## Mus musculus Rin1, Ras and Rab interactor 1

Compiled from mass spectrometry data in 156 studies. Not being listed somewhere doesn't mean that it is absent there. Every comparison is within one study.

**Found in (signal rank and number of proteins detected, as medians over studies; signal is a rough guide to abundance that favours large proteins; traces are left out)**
- podocytes | no. 1100 of 7400 (1 study)
- primary myoblasts | no. 1200 of 6000 (1 study)
- lung adenocarcinoma cells | no. 1400 of 5500 (1 study)
- LLC cells | no. 1400 of 5500 (1 study)
- distal colon | no. 1600 of 6000 (1 study)
- fibroblasts | no. 1900 of 7900 (1 study)
- hepatoma cells | no. 2000 of 8600 (1 study)
- C2C12 cells | no. 1900 of 7200 (1 study)
- KPK cells | no. 1400 of 3700 (1 study)
- striatum | no. 1700 of 5100 (7 studies, 850 to 3100)
- tenocytes | no. 1800 of 6200 (1 study)
- proximal colon | no. 1800 of 5900 (1 study)
- nucleus accumbens | no. 1700 of 5400 (1 study)
- small cell lung cancer cells | no. 1800 of 5700 (1 study)
- NIH-3T3 cells | no. 1700 of 4900 (7 studies, 1200 to 2700)
- AML12 cells | no. 1600 of 4100 (3 studies, 1400 to 1900)
- prefrontal cortex | no. 1900 of 5600 (4 studies, 1700 to 1900)
- cortex | no. 1800 of 5400 (2 studies, 1200 to 2400)
- dentate gyrus | no. 1600 of 3800 (2 studies, 1200 to 1900)
- muscle stem cells | no. 2100 of 6900 (1 study)
- ileum | no. 2000 of 6100 (1 study)
- bEnd.3 cells | no. 1900 of 5300 (2 studies, 1700 to 2100)
- kidney medullary cells | no. 1700 of 4200 (1 study)
- mammary tumor cells | no. 1400 of 2700 (1 study)
- CLU177 cells | no. 1900 of 4100 (1 study)
- hippocampus | no. 2200 of 4800 (31 studies, middle half 1600 to 2700)
- LM3 cells | no. 2400 of 5800 (1 study)
- embryonic fibroblasts | no. 2600 of 6400 (18 studies, middle half 1900 to 3400)
- cerebral cortex | no. 2500 of 5600 (8 studies, middle half 2000 to 2700)
- iKras PDAC cells | no. 2400 of 5100 (1 study)
- corpus callosum | no. 2500 of 5100 (2 studies, 1900 to 3100)
- lung fibroblasts | no. 2900 of 7100 (1 study)
- KP-1 cells | no. 2100 of 3600 (1 study)
- thalamus | no. 3300 of 8800 (1 study)
- forebrain excitatory neurons | no. 2600 of 4700 (1 study)
- pancreatic cancer cells | no. 3200 of 7100 (1 study)
- hippocampal CA pyramidal cell layer | no. 2400 of 3800 (1 study)
- olfactory bulb | no. 2400 of 3600 (1 study)
- brain | no. 3000 of 6000 (24 studies, middle half 2600 to 3400)
- cortical astrocytes | no. 3300 of 6500 (1 study)
- Hepa 1-6 cells | no. 3700 of 7800 (1 study)
- midbrain | no. 3100 of 5100 (1 study)
- E0771 cells | no. 3300 of 6000 (1 study)
- glomeruli | no. 4300 of 9700 (1 study)
- MEF cells | no. 3300 of 5100 (1 study)
- skin fibroblasts | no. 3400 of 5400 (1 study)
- CD8+ T cells | no. 4200 of 7700 (1 study)
- ML-1 cells | no. 4100 of 7000 (1 study)
- NSC-34 cells | no. 3900 of 6300 (1 study)
- hypothalamus | no. 4200 of 7100 (3 studies, 3700 to 4700)
- mIMCD3 cells | no. 3700 of 5400 (1 study)
- cortical neurons | no. 4700 of 8600 (1 study)
- liver | no. 6000 of 11000 (1 study)
- kidney | no. 6200 of 11000 (1 study)
- lung | no. 6000 of 9400 (2 studies, 5600 to 6300)

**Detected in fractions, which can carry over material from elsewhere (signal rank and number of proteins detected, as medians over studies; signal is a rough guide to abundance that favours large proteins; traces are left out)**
- hippocampus, cytosol | no. 660 of 7800 (1 study)
- hepatic stellate cells, membranes | no. 580 of 3900 (1 study)
- cerebral cortex, cytosol | no. 900 of 8200 (1 study)
- hepatic stellate cells, cytosol | no. 590 of 3100 (1 study)
- cerebral cortex, synaptoneurosomes | no. 1100 of 8600 (1 study)
- cerebral cortex, synaptosomes | no. 1400 of 8100 (1 study)
- hippocampus, synaptosomes | no. 1400 of 8100 (1 study)
- C2C12 cells, cytoplasm | no. 1700 of 6900 (1 study)

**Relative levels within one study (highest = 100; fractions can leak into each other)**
- brain 100, liver 32, kidney 29
- brain 100, lung 19, stomach 18
- fractions of 4T1 cells: large extracellular vesicles 100, small extracellular vesicles 69, blebbisomes 63, 2800 g pellet 26

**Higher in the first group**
- brain of C57BL/6J mice; 4 weeks vs 1 week of age: quantified only in 4 weeks (n=9)
- mouse EPP2 pancreatic cancer cells with doxycycline-induced Cas9; Ctu1 knockout vs control, both with 50 nM rapamycin: 1.7x (n=5)
- mouse EPP2 pancreatic cancer cells with doxycycline-induced Cas9; Elp3 knockout vs control, both with 50 nM rapamycin: 1.6x (n=5)
- mouse EPP2 pancreatic cancer cells with doxycycline-induced Cas9; 50 nM rapamycin (40 h) vs DMSO in Ctu1 knockout cells: 1.8x (n=5)
- primary hepatocytes isolated from mouse liver, cultured; Lrrc58 siRNA A vs scramble siRNA: 1.4x (n=5)
- mouse kidney medullary (KM) cells; ethanol vs untreated, in wild-type cells: 2.8x (n=3)
- mouse kidney medullary (KM) cells; ethanol vs untreated, in Bbs4 knockout cells: 2.5x (n=3)
- mouse prostate cancer MPC3 cells; RNF185 shRNA knockdown vs empty pLKO vector control: 1.6x (n=3)
- mouse NIH-3T3 fibroblasts; valinomycin with oleic acid vs valinomycin alone: 1.7x (n=3)

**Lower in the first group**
- C2C12 mouse myoblast cells; Zbed6 knockout vs wild type: 1.6x
- EpCAM+ colonic epithelial cells sorted from distal colon of C57BL/6 mice; wild-type C. rodentium-attached cells (6 dpi) vs uninfected: 2x (n=3)
- EpCAM+ colonic epithelial cells sorted from distal colon of C57BL/6 mice; CRM12 C. rodentium-attached cells (6 dpi) vs uninfected: 2.2x (n=3)
- cultured dorsal root ganglion explants of adult wild-type mice; oxaliplatin (50 uM, 48 h) vs vehicle: 1.6x (n=4)
- mouse embryonic fibroblasts and early iPSC colonies during reprogramming with Yamanaka factors; CYLD-deficient vs wild-type, day 3 of reprogramming: 1.7x (n=3)
- mouse embryonic fibroblasts and early iPSC colonies during reprogramming with Yamanaka factors; CYLD-deficient vs wild-type, day 4 of reprogramming: 2.6x (n=3)
- mouse embryonic fibroblasts and early iPSC colonies during reprogramming with Yamanaka factors; day 3 vs day 0 of reprogramming, wild-type: 2x (n=3)
- intestinal epithelial cells isolated from the colon of mice; wild-type Citrobacter rodentium infection vs uninfected: 1.6x (n=2)
- mouse embryonic fibroblast (MEF) cells; osmotic stress (sucrose 450 mosm/L, 24 h) vs control medium, both mock transfected: 1.9x (n=5)
- mouse embryonic fibroblast (MEF) cells; osmotic stress (sucrose 450 mosm/L, 24 h) vs control medium, both Bpgm knockdown: 1.6x (n=5)
- striatum of mice; R6/2 vs non-carrier, both with astrocyte-targeted ZFP: quantified only in Astrocyte ZFP wild-type striatum (n=3)

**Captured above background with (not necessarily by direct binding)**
- biotinylated proteins captured from hippocampal CA1 pyramidal neurons of mice; PSD95 intrabody-TurboID vs control TurboID, wild-type mice, 1 month: 3.3x (n=4)
- biotinylated proteins captured from hippocampal CA1 pyramidal neurons of mice; PSD95 intrabody-TurboID vs control TurboID, AppNL-G-F mice, 1 month: 3.2x (n=4)
- biotinylated proteins captured from hippocampal CA1 pyramidal neurons of mice; PSD95 intrabody-TurboID vs control TurboID, AppNL-G-F mice, 6 months: 2.4x (n=4)
- biotinylated proteins captured from hippocampal CA1 of mice; PSD95-TurboID in stratum oriens vs control TurboID: 2.9x (n=4); this study has 2 more such comparisons

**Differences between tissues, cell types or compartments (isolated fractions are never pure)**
- Mus musculus; isolated brain endothelial cells vs full brain tissue: 7.1x lower (n=4)
- Mus musculus; kidney vs brain: 3.5x lower (n=2)
- Mus musculus; liver vs brain: 3.2x lower (n=2)

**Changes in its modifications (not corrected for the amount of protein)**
- S198 phosphorylation (Q921Q7): mouse NMuMG mammary epithelial cells stably expressing the indicated construct; Fgfr2 lacking exon 18 overexpression vs GFP: 1.6x higher (n=4)
- S280 phosphorylation (Q921Q7): mouse NIH3T3 cell clones stably expressing human Erk1; day 3 vs day 1 after plating, Erk1 R84H: 10x lower (n=3)
- S280 phosphorylation (Q921Q7): mouse NIH3T3 cell clones stably expressing human Erk1; BVD-523 vs no inhibitor, wild-type Erk1, day 3: 5.8x lower (n=3)
- S340 phosphorylation (Q921Q7): mouse NMuMG mammary epithelial cells stably expressing the indicated construct; Fgfr2 lacking exon 18 overexpression vs GFP: 2.1x higher (n=4)
- S446 phosphorylation (Q921Q7): mouse NIH3T3 cell clones stably expressing human Erk1; day 3 vs day 1 after plating, Erk1 R84H: 2x higher (n=3)
- S590 phosphorylation (Q921Q7): mouse NIH3T3 cell clones stably expressing human Erk1; day 3 vs day 1 after plating, wild-type Erk1: 2.3x lower (n=3)
- S590 phosphorylation (Q921Q7): mouse NMuMG mammary epithelial cells stably expressing the indicated construct; Fgfr2 lacking exon 18 overexpression vs GFP: 3.3x higher (n=4)
- S590 phosphorylation (Q921Q7): mouse NMuMG mammary epithelial cells stably expressing the indicated construct; Fgfr2 lacking exon 18 vs full-length Fgfr2: 2.4x higher (n=4)
- Y35 phosphorylation (Q921Q7): mouse NMuMG mammary epithelial cells stably expressing the indicated construct; Fgfr2 lacking exon 18 overexpression vs GFP: 2.2x higher (n=4)
- Y35 phosphorylation (Q921Q7): mouse NMuMG mammary epithelial cells stably expressing the indicated construct; Fgfr2 lacking exon 18 fused to Bicc1 vs full-length Fgfr2 fused to Bicc1: 1.6x higher (n=3)